Title: Clostridioides difficile CD630_12470 (Zinc ribbon domain-containing protein) [Q18BA8]

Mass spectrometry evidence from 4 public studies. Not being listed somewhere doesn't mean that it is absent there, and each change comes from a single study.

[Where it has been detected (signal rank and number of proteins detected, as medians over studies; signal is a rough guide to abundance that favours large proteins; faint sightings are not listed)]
- cultured cells (Clostridioides difficile with Agathobacter rectalis)	no. 170 of 1700 (1 study)
- cultured cells	no. 180 of 1600 (3 studies, 130 to 270)

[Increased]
- spores vs vegetative cells — spores of Clostridioides difficile 630 vs vegetative cells of Clostridioides difficile 630 grown in culture — 6.3x (n=3)